Cdc123 (Translation initiation factor eIF2 assembly protein) in Mus musculus

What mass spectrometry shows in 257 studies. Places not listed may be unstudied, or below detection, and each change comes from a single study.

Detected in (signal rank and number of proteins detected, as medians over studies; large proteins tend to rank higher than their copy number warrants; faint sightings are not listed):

• Paneth cells | #570 of 4600 (1 study)
• Paneth cells (Mus musculus with Salmonella enterica) | #640 of 4600 (1 study)
• neural stem cells | #1100 of 6000 (2 studies, 740 to 1500)
• quadriceps muscle | #880 of 3100 (1 study)
• pluripotent stem cells | #1500 of 7000 (1 study)
• lung adenocarcinoma cells | #1400 of 5500 (1 study)
• somites | #1800 of 7500 (1 study)
• retinal progenitor cells | #1500 of 4700 (1 study)
• anterior presomitic mesoderm | #2000 of 7500 (1 study)
• tenocytes | #1800 of 6200 (1 study)
• Hoxb8 progenitor cells | #1600 of 4800 (1 study)
• posterior presomitic mesoderm | #2000 of 7400 (1 study)
• cortical astrocytes | #1900 of 6500 (1 study)
• pancreatic epithelial cells | #1800 of 5400 (1 study)
• iKras PDAC cells | #1800 of 5100 (1 study)
• N9 microglia | #2000 of 6300 (1 study)
• neocortex | #1800 of 5100 (1 study)
• head | #2000 of 5800 (1 study)
• muscle stem cells | #2200 of 6900 (1 study)
• activated B cells | #2400 of 7800 (2 studies, 2100 to 2700)
• lens fiber cells | #1400 of 2400 (1 study)
• spinal cord neural stem cells | #2200 of 5400 (1 study)
• intestinal epithelial cells | #2600 of 7300 (1 study)
• embryonic stem cells | #2200 of 5100 (20 studies, middle half 1600 to 2600)
• B16-F10 cells | #2600 of 7400 (1 study)
• immortalized macrophages | #2100 of 4900 (1 study)
• activated CD4+ T cells | #2100 of 4600 (2 studies)
• small cell lung cancer cells | #2300 of 5700 (1 study)
• pancreatic cancer organoids | #2200 of 5100 (1 study)
• NIH-3T3 cells | #2400 of 5800 (4 studies, 2100 to 3300)
• embryonic fibroblasts | #2500 of 6400 (18 studies, middle half 2100 to 2900)
• hepatoma cells | #2900 of 8600 (1 study)
• pre-B cells | #1800 of 3100 (1 study)
• primary myoblasts | #2500 of 6000 (1 study)
• pancreas | #2800 of 7400 (2 studies, 2600 to 3000)
• CD8+ T cells | #2700 of 6700 (12 studies, middle half 2000 to 3700)
• cortical neurons | #2600 of 6200 (2 studies, 2000 to 3200)
• macrophages | #2400 of 5500 (2 studies, 1900 to 2900)
• CGR8 cells | #2600 of 6000 (1 study)
• mammary tumor cells | #1700 of 2700 (1 study)
• hepatocytes | #2500 of 5800 (4 studies, 1200 to 5000)
• Th2 cells | #2900 of 7200 (2 studies, 2100 to 3600)
• cytotoxic T cells | #2700 of 6600 (5 studies, 2500 to 3500)
• skin fibroblasts | #2500 of 5400 (1 study)
• gastruloids | #2500 of 5000 (1 study)
• embryo | #2700 of 5700 (1 study)
• blood progenitor cells | #3200 of 8300 (1 study)
• NSC-34 cells | #2800 of 6300 (1 study)
• MIN6 cells | #3300 of 8300 (1 study)
• C2C12 cells | #2800 of 6100 (2 studies, 2200 to 3500)
• CLU177 cells | #2300 of 4100 (1 study)
• fetal liver HSPCs | #2200 of 3800 (1 study)
• pancreatic cancer cells | #3100 of 7100 (1 study)
• CD4+ T cells | #3000 of 6600 (4 studies, 2300 to 3700)
• striatum | #3300 of 7800 (1 study)
• lineage-negative bone marrow cells | #2400 of 4000 (1 study)
• ML-1 cells | #3100 of 7000 (1 study)
• podocytes | #3200 of 7400 (1 study)
• lens | #2100 of 3200 (1 study)
• skeletal muscle | #3100 of 6500 (3 studies, 2300 to 3200)
• embryonic cerebral cortex | #3000 of 6200 (2 studies, 2700 to 3300)
• colon | #3700 of 9400 (2 studies, 2200 to 5300)
• T cells | #3200 of 6800 (2 studies, 2800 to 3600)
• embryo head | #3400 of 7400 (1 study)
• cardiac outflow tract | #3200 of 6200 (1 study)
• Ba/F3 cells | #2900 of 5300 (2 studies, 2600 to 3300)
• lymph node T cells | #3400 of 7000 (1 study)
• preCFU-E bone marrow progenitors | #2700 of 4400 (1 study)
• fibroblasts | #3300 of 6400 (2 studies, 3200 to 3400)
• cortex | #3400 of 6700 (1 study)
• spinal cord stem cell cultures | #2900 of 4900 (1 study)
• epididymal white adipose tissue | #3400 of 6700 (2 studies, 3000 to 3900)
• J774A.1 cells | #3200 of 5900 (1 study)
• B cells | #3600 of 7200 (2 studies, 2400 to 4700)
• kidney medullary cells | #2700 of 4200 (1 study)
• spleen | #3800 of 8300 (5 studies, 2000 to 5300)
• calvarial osteoblasts | #2900 of 4800 (1 study)
• subcutaneous adipose tissue | #3400 of 6200 (2 studies, 2000 to 4700)
• heart | #3500 of 6600 (2 studies, 3400 to 3500)
• intestine | #3800 of 7800 (2 studies, 3200 to 4300)
• activated splenocytes | #3000 of 5000 (1 study)
• ovary | #3900 of 7900 (1 study)
• Hepa 1-6 cells | #3400 of 6100 (2 studies, 3100 to 3800)
• visceral adipose tissue | #3500 of 6300 (2 studies, 2400 to 4600)
• liver | #3400 of 5800 (39 studies, middle half 2900 to 3700)
• blastocyst | #2900 of 4300 (2 studies, 2800 to 3000)
• BV-2 cells | #3500 of 6200 (3 studies, 2700 to 4300)
• pericytes | #3200 of 5000 (1 study)
• IMG microglial cells | #4000 of 7700 (2 studies, 3700 to 4200)
• γδT17 cells | #3500 of 6100 (1 study)
• immortalized bone marrow-derived macrophages | #3200 of 5100 (3 studies, 2700 to 3700)
• AML cells | #3500 of 5600 (1 study)
• mast cells | #3800 of 6600 (1 study)
• brown adipose tissue | #3600 of 6000 (5 studies, 2500 to 5000)
• RAW264.7 cells | #3500 of 5700 (2 studies, 3300 to 3700)
• kidney | #3900 of 6800 (7 studies, 3400 to 7100)
• lung | #3700 of 6200 (2 studies, 2800 to 4700)
• Neuro-2a cells | #4100 of 7200 (2 studies, 3400 to 4700)
• MH22a cells | #3800 of 6300 (1 study)
• bEnd.3 cells | #3600 of 5600 (1 study)
• paw skin | #4000 of 6900 (2 studies, 3900 to 4100)
• thymus | #4300 of 7900 (2 studies, 4300 to 4400)
• small intestine | #4000 of 6900 (1 study)
• pancreatic islets | #4200 of 7200 (2 studies, 3700 to 4700)
• diaphragm | #3900 of 6100 (1 study)
• lung tumor | #3700 of 5500 (1 study)
• Th17 cells | #3900 of 6000 (1 study)
• BMA3.1A7 cells | #3700 of 5500 (1 study)
• neuroblastoma tumor | #4600 of 8200 (2 studies, 4400 to 4800)
• cultured microglia | #4200 of 7000 (1 study)
• hippocampus | #4400 of 7200 (2 studies, 3600 to 5200)
• LLC cells | #3800 of 5500 (1 study)
• MutuDC cells | #4200 of 6400 (1 study)
• colon epithelial cells | #4300 of 6800 (3 studies, 2100 to 4400)
• LM3 cells | #4000 of 5800 (1 study)
• bone marrow-derived macrophages | #4200 of 6300 (5 studies, 3000 to 5000)
• splenic red pulp macrophages | #4200 of 6400 (1 study)
• primary neurons | #5000 of 9200 (1 study)
• spermatogonia | #4500 of 7300 (1 study)
• hypothalamus | #4400 of 6700 (2 studies)
• spinal cord macrophages | #5000 of 8400 (1 study)
• retina | #4500 of 6800 (2 studies, 3600 to 5400)
• cerebellum | #4600 of 6900 (1 study)
• large intestine | #4800 of 7300 (1 study)
• glomeruli | #5600 of 9700 (1 study)
• adipose tissue | #4600 of 6500 (1 study)
• brain | #5400 of 8900 (2 studies, 4200 to 6700)
• gonadal white adipocytes | #5100 of 7600 (1 study)
• thoracic aorta | #5300 of 7900 (1 study)
• testis | #5500 of 8600 (3 studies, 5500 to 6500)

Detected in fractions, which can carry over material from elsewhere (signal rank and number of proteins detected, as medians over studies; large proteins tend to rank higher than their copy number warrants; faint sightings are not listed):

• bone marrow, cytoplasm | #1800 of 8000 (1 study)

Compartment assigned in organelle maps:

• cytoplasm | liver

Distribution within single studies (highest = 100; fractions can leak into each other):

• BV-2 cells 100, cultured microglia 28, microglia 6
• fractions of neural stem cells: cytosol 100, whole 60, nucleus 14
• fractions of 4T1 cells: blebbisomes 100, small extracellular vesicles 44, large extracellular vesicles 27, motile vesicles 22, down to 2800 g pellet 6

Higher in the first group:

• LPS + IL-4 stimulation vs naive, in primary B cells from mouse lymph nodes, activated in culture: 14-fold (n=3)
• activated vs naive, in primary B cells from mouse lymph nodes: 5.5-fold (n=3)
• LPS and IL-4 (24 h) vs naive, in CD19+ B cells sorted from lymph nodes of adult C57BL/6 mice: 4.6-fold (n=3)
• anti-CD40 (40 h) vs naive, in B cells purified from lymph nodes of adult C57BL/6 mice: 2.6-fold (n=3)
• anti-CD40 + IL-4 (40 h) vs naive, in B cells purified from lymph nodes of adult C57BL/6 mice: 3.2-fold (n=3)
• anti-IgM (40 h) vs naive, in B cells purified from lymph nodes of adult C57BL/6 mice: 5.1-fold (n=3)
• anti-IgM + anti-CD40 (40 h) vs naive, in B cells purified from lymph nodes of adult C57BL/6 mice: 5.5-fold (n=3); this study has 2 more such comparisons
• blastocyst vs full-grown oocyte, in blastocysts from C57BL/6J female x PWK/PhJ male mice, cultured in vitro from 8-cell embryos vs full-grown oocytes of C57BL/6J female mice: 4.8-fold (n=2)
• leukemia with heterozygous mutant IL7R vs control pro/pre-B cells, in sorted CD45-intermediate B220-intermediate IgM-negative pro- and pre-B cell precursors from bone marrow of mice: 1.6-fold (n=3)
• CD3/CD28 stimulation for 48 h vs not stimulated, Foxk1 knockout, in CD8+ T cells from wild-type mice: 4.1-fold (n=4)
• day 3 vs day 0 of reprogramming, CYLD-deficient, in mouse embryonic fibroblasts and early iPSC colonies during reprogramming with Yamanaka factors: 2-fold (n=3)
• serum/LIF steady state vs 2iL ground state, in mouse E14Tg2a embryonic stem cells: 2.2-fold (n=3)
• 2iL to serum/LIF for 3 days vs 2iL, in mouse E14Tg2a embryonic stem cells: 1.5-fold (n=3)
• 96 h vs 0 h, in mouse embryonic stem cell-derived gastruloids: 1.6-fold (n=3)
• 120 h vs 0 h, in mouse embryonic stem cell-derived gastruloids: 1.6-fold (n=3)
• wild-type Citrobacter rodentium infection vs uninfected, in intestinal epithelial cells isolated from the colon of mice: 1.4-fold (n=2)
• HPRT1 DsiRNA lipid nanoparticles vs no lipid nanoparticles, LDLR knockout, in liver of mice: 1.8-fold (n=3)
• partial hepatectomy vs control, in liver of mice: 2.2-fold (n=7)
• low arginine vs normal arginine medium, both with DMSO, in mouse MBEC4 brain microvascular endothelial cells: 1.7-fold (n=3)
• low arginine vs normal arginine medium, both with GCN2iB, in mouse MBEC4 brain microvascular endothelial cells: 1.8-fold (n=3)
• 24 h activation with anti-CD3/CD28 vs resting, young mice, in naive CD4+ T cells purified from spleens of mice: 21-fold (n=3)

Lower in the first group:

• Eif4a1 knockout vs wild type, in splenic B cells from Cd23-cre mice activated for 24 h on CD40L-expressing feeder cells with IL-4: 1.8-fold (n=3)
• MYCi361 vs untreated, both activated, in primary B cells from mouse lymph nodes: 1.8-fold (n=3)
• quizartinib (24 h) vs untreated, in mouse Ba/F3 cells expressing FLT3-ITD with the insertion in the juxtamembrane domain: 2.2-fold (n=4)
• quizartinib (24 h) vs untreated, in mouse Ba/F3 cells expressing FLT3-ITD with the insertion in the tyrosine kinase domain: 1.7-fold (n=4)
• mTOR inhibitor (5 days) vs normal E4.5, in single pre-implantation mouse embryos: quantified only in E4.5 normal (n=4)
• day 4 neutrophils vs day 0 progenitors, control cells, in neutrophils differentiated from mouse Hoxb8 cells for 4 days vs mouse Hoxb8 cell-derived progenitors, before differentiation: 2.6-fold (n=3)
• differentiated enterocyte-like state (Wnt inhibition with IWP-2) vs crypt-like state (Wnt stimulation with CHIR99021), in mini-gut organoids grown from mouse Lgr5+ intestinal stem cells in Matrigel: 1.5-fold (n=3)
• differentiated (Wnt inhibition, IWP-2) vs crypt-like (Wnt stimulation, CHIR99021), in mini-gut organoids grown in Matrigel from mouse Lgr5+ intestinal stem cells: 1.5-fold (n=3)
• 30% caloric restriction vs ad libitum feeding, both with vehicle, in kidney of adult male C57Bl6 mice: quantified only in ad libitum (n=5)
• liver-specific Lonp1 knockout vs wild type, in liver of mice: 1.5-fold (n=3)
• IL-4 vs untreated, in cultured primary mouse mast cells: 1.6-fold (n=4)
• IgE and IL-4 vs untreated, in cultured primary mouse mast cells: 1.5-fold (n=4)
• osmotic stress (sucrose 450 mosm/L, 24 h) vs control medium, both mock transfected, in mouse embryonic fibroblast (MEF) cells: 2.7-fold (n=5)
• Ndufs4 knockout vs non-targeting control, in allograft tumors of mouse melanoma cells grown in C57BL/6 mice: 1.5-fold (n=4)
• 4F mini-oocytes (day 21) vs in vivo fully grown oocytes, in oocyte-like cells (mini-oocytes) induced in culture from mouse embryonic stem cells vs fully grown oocytes collected from ovaries of mice: 4.2-fold (n=3)
• 8F mini-oocytes (day 21) vs in vivo fully grown oocytes, in oocyte-like cells (mini-oocytes) induced in culture from mouse embryonic stem cells vs fully grown oocytes collected from ovaries of mice: 2.2-fold (n=3)
• E15.5 vs E14, in neocortex lysate of CD-1 mice: 1.5-fold (n=3)
• cycloheximide vs control, in mouse NIH/3T3 fibroblasts: 2.5-fold (n=4)
• cerulein-induced acute pancreatitis vs sham, in pancreas of mice: 1.5-fold (n=6)
• 24 h 2D culture of primary hepatocytes vs whole liver, in primary hepatocytes isolated from liver of adult male C57BL/6NTac mice and 2D-cultured vs liver of adult male C57BL/6NTac mice: 1.8-fold (n=8)
• zygotene vs leptotene spermatocytes, in sorted male germ cells from mouse testis: 2.6-fold (n=3)
• early diplotene vs late pachytene spermatocytes, in sorted male germ cells from mouse testis: 1.8-fold (n=3)
• 4 weeks vs 1 week of age, in spleen of C57BL/6J mice: 1.7-fold (n=10)

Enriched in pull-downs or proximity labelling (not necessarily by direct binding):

• astrocyte TurboID pull-down vs tdTomato control pull-down, both LPS-injected, in streptavidin pull-downs of biotinylated proteins from cortex of adult mice with astrocyte-specific AAV expression: quantified only in TurboID LPS (n=3)
• anti-MYT1L pull-down vs IgG control, in wild-type mice, in immunoprecipitates from brain hemispheres of newborn (P0) mice: quantified only in WT MYT1L IP (n=3)
• anti-MYT1L pull-down vs IgG control, in heterozygous Myt1l mutant mice, in immunoprecipitates from brain hemispheres of newborn (P0) mice: quantified only in HET MYT1L IP (n=3)
• anti-MYT1L pull-down vs IgG control, in homozygous Myt1l mutant mice, in immunoprecipitates from brain hemispheres of newborn (P0) mice: quantified only in HOM MYT1L IP (n=3)
• 10 µM sterculic acid vs vehicle, both after 100 ng/mL LPS for 24 h, in streptavidin pull-downs of biotin-tetrazine clicked proteins from mouse DC2.4 dendritic cells: 2-fold (n=3)

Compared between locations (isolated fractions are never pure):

• nucleus vs whole cell input, in mouse neural stem cells: 4.3-fold lower (n=4)
• nucleus vs cytosol, in mouse neural stem cells: 7.4-fold lower (n=4)
• preCFU-E vs preMegE, both wild type, in Mus musculus: 1.6-fold higher (n=3)
• exosomes vs parental cell lysate, in Mus musculus T-cell blasts: 40-fold higher (n=3)